PAXIP1-associated glutamate-rich protein 1 (PAGR1), Homo sapiens [Q9BTK6]

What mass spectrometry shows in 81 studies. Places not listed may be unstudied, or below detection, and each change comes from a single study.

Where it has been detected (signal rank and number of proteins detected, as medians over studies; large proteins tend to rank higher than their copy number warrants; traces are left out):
* HEK293 Flp-In cells; #2700 of 8400 (1 study)
* MAST109 cells; #3000 of 8700 (1 study)
* Mast97 cells; #3100 of 8700 (1 study)
* OV81.2 cells; #3000 of 7200 (1 study)
* KCNR cells; #3300 of 8700 (1 study)
* BeWo b30 cells; #2400 of 4000 (1 study)
* A375 cells; #3800 of 7400 (2 studies, 3700 to 3900)
* HEK293T cells; #4000 of 7300 (10 studies, middle half 3500 to 4500)
* MCF-7 cells; #4100 of 7400 (3 studies, 3000 to 5500)
* NT2-D1 cells; #3400 of 5000 (1 study)
* K562 cells; #3700 of 5900 (2 studies, 2600 to 4800)
* SH-SY5Y cells; #4600 of 9000 (2 studies, 2900 to 6300)
* HEK293 cells; #4200 of 7500 (14 studies, middle half 3300 to 4700)
* H460 cells; #4000 of 6500 (1 study)
* induced pluripotent stem cells; #4500 of 8000 (7 studies, 3200 to 5500)
* 22Rv1 cells; #4400 of 7300 (1 study)
* Flp-In 293 cells; #4800 of 7700 (1 study)
* HAP1 cells; #5200 of 9000 (2 studies, 3800 to 6600)
* SK-N-BE(2) cells; #4800 of 7600 (1 study)
* COR-L24 cells; #5100 of 8500 (1 study)
* Jurkat cells; #5000 of 8000 (2 studies, 4600 to 5300)
* SW620 cells; #4900 of 7900 (1 study)
* PSN1 cells; #5300 of 8900 (1 study)
* HMC3 cells; #5100 of 8100 (2 studies, 4600 to 5500)
* KBM-7 cells; #5000 of 7500 (1 study)
* T-ALL cells; #4900 of 7500 (1 study)
* prostate cancer cells; #5600 of 9600 (1 study)
* MD55A3 cells; #5000 of 7700 (1 study)
* T-REx-293 cells; #5400 of 8900 (1 study)
* lymphoma cell lines; #5600 of 9100 (1 study)
* MV4-11 cells; #5100 of 7400 (1 study)
* SW480 cells; #5300 of 7900 (1 study)
* embryoid bodies; #5700 of 8900 (1 study)
* OPM-2 cells; #5400 of 8100 (1 study)
* medulloblastoma; #5500 of 8200 (1 study)
* A549 cells; #5400 of 7800 (2 studies, 5100 to 5700)
* medulloblastoma tumor; #5600 of 8300 (1 study)
* iPSC-derived cardiomyocytes; #5900 of 8800 (2 studies, 4000 to 7700)
* embryonic stem cells; #6100 of 9300 (2 studies, 5900 to 6300)
* HCT116 cells; #7200 of 11000 (1 study)
* Merkel cell carcinoma xenograft tumor (Homo sapiens with Mus musculus); #7200 of 11000 (1 study)
* Huh7 cells; #7300 of 11000 (1 study)
* SK-MEL-28 cells; #7400 of 11000 (1 study)

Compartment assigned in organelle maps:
* cytosol (UniProt gives nucleus); U2OS cells, HEK293 cells

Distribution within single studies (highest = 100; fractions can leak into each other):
* bone cancer cell lines 100, prostate cancer cell lines 88, haematopoietic and lymphoid cancer cell lines 87, pancreas cancer cell lines 73, down to thyroid cancer cells 27
* G-361 cells 100, SK-MEL-3 cells 76, SH-4 cells 72, SK-MEL-1 cells 56, down to RPMI-7951 cells 45
* HEK293T cells 100, Jurkat cells 38, CAL-33 cells 37, SK-N-AS cells 22

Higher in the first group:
* cultured human cells (FamC set); Torin plus CK2 inhibitor vs Torin alone: 1.6× (n=4)
* human IMR90 lung fibroblasts; 8 uM Bortezomib (4 h) vs untreated, proliferative cells: 2× (n=4)
* H9 human embryonic stem cells differentiating into induced neurons by NGN2 induction; day 1 vs day 0 of neuronal differentiation: 1.3× (n=2)
* human induced pluripotent stem cells 201B7 vs human dermal fibroblasts HDF1388 in culture; iPSC 201B7 vs parental dermal fibroblasts: quantified only in iPSC (n=3)
* human MCF-7 breast cancer cells FACS-sorted from 3D spheroids; co-culture with neural progenitor cells vs spheroids alone: 2.5× (n=4)
* human OCI-Ly18 diffuse large B cell lymphoma cells; DOT1L inhibitor plus EZH2 inhibitor vs DMSO: 1.6× (n=4)

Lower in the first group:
* 10-week cortical organoids differentiated from human induced pluripotent stem cells vs human induced pluripotent stem cells (UCLiOO017-A-1 line); cortical organoids (IDMA medium) vs undifferentiated iPSCs: quantified only in iPSC (n=3)
* embryoid bodies differentiated from human H9 embryonic stem cells vs human H9 embryonic stem cells; embryoid body differentiation vs undifferentiated stem cells: 1.4× (n=3)
* embryoid bodies differentiated from human HS980 embryonic stem cells vs human HS980 embryonic stem cells; embryoid body differentiation vs undifferentiated stem cells: 1.3× (n=3)
* proliferative early-passage human IMR90 lung fibroblasts; DMAG-17 (3 days) vs untreated: 1.7× (n=3)
* proliferative early-passage human IMR90 lung fibroblasts; serum starvation (0.01% FBS, 1 day) vs complete medium: 1.8× (n=3)
* human IMR90 lung fibroblasts; replicative senescence vs proliferative, both treated with 8 uM Bortezomib for 4 h: 1.8× (n=4)
* human KOLF2.1J iPSCs differentiated into neurons in culture; day 3 of neuronal differentiation vs undifferentiated iPSCs: 1.9× (n=5)
* human KOLF2.1J iPSCs differentiated into neurons in culture; day 7 of neuronal differentiation vs undifferentiated iPSCs: quantified only in day 0 (n=5)
* human KOLF2.1J iPSCs differentiated into neurons in culture; day 14 of neuronal differentiation vs undifferentiated iPSCs: quantified only in day 0 (n=5)
* human KOLF2.1J iPSCs differentiated into neurons in culture; day 21 of neuronal differentiation vs undifferentiated iPSCs: quantified only in day 0 (n=5)
* human KOLF2.1J iPSCs differentiated into neurons in culture; day 28 of neuronal differentiation vs undifferentiated iPSCs: quantified only in day 0 (n=5)
* human Ff-I01 iPSCs differentiated into hepatocyte-like cells in 2D culture; day 17 of differentiation vs day 0 iPSCs: 2× (n=2)
* human Ff-I01 iPSCs differentiated into hepatocyte-like cells in 2D culture; day 21 of differentiation vs day 0 iPSCs: 2.2× (n=3)
* human K562 chronic myeloid leukemia cells and their imatinib-resistant derivative ImR; imatinib-resistant ImR vs parental K562, both drug-free: 1.5× (n=4)
* human SK-MEL-2 melanoma cells; CDS2 knockout vs control sgRNA: 1.7× (n=4)

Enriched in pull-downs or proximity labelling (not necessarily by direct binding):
* Strep-Tactin pull-downs from human HEK293T cell lysate; H1.2 pull-down vs empty beads: quantified only in H1.2 (n=3)
* streptavidin pull-downs of biotinylated proteins from human HEK293T cells; C-terminal BirA-PAX3-FOXO1 proximity labelling vs BirA alone: quantified only in C-BirA PAX3-FOXO1 (n=4)

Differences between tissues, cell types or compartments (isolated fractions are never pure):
* human neural stem cells; nucleus vs cytosol: 2.1× higher (n=4)

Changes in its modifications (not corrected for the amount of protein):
* K203 acetylation (Q9BTK6): human HAP1 cells; MS-275 (3 µM, 6 h) vs untreated: 1.5× higher (n=3)
* K203 acetylation (Q9BTK6): human HAP1 cells; MS-275 (3 µM, 24 h) vs untreated: 2× higher (n=3)
* K203 acetylation (Q9BTK6): human HAP1 cells; HDAC3 knockout with catalytically inactive HDAC3 vs wild type: 1.4× higher (n=3)
* S143 phosphorylation (Q9BTK6): FACS-sorted erythroid cells from in vitro differentiation of human CD34+ hematopoietic stem and progenitor cells; orthochromatic stage vs polychromatophilic stage: 2.4× higher (n=4)
* S143 phosphorylation (Q9BTK6): human SW-480 colorectal adenocarcinoma cells; LB-100 (4 µM, 12 h) vs untreated: 1.5× lower (n=4)
* S227 phosphorylation (Q9BTK6): human retinal pigment epithelial cells; okadaic acid vs untreated: 1.7× higher (n=3)
* S237 phosphorylation (Q9BTK6): human liver cancer cells; PIM3 overexpression vs control: 3.2× lower (n=3)
* S237 phosphorylation (Q9BTK6): human OVCAR5 ovarian cancer cells; cisplatin for 24 h vs untreated, V5-CT45 cells: 2× lower (n=4)
* S237 phosphorylation (Q9BTK6): human RPE-1 retinal pigment epithelial cells; DYRK1A(WT)-SFB overexpression vs parental: 1.6× lower (n=4)
* S237 phosphorylation (Q9BTK6): human RPE-1 retinal pigment epithelial cells; kinase-dead DYRK1A(K188R)-SFB vs wild-type DYRK1A-SFB overexpression: 1.6× higher (n=4)
* T176 phosphorylation (Q9BTK6): human SW-480 colorectal adenocarcinoma cells; LB-100 (4 µM, 12 h) vs untreated: 1.9× higher (n=4)